CTHT_0005780 – RNA helicase in Chaetomium thermophilum [G0RY84]

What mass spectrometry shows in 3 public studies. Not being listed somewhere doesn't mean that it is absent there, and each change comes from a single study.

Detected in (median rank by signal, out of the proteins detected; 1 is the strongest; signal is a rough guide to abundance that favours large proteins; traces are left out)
- cultured cells: #1400 of 5000 (1 study)
- mycelium: #2200 of 3700 (1 study)

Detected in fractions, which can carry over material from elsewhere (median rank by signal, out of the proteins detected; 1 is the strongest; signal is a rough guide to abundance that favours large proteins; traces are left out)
- cultured cells, high-molecular-weight SEC fractions: #860 of 3000 (1 study)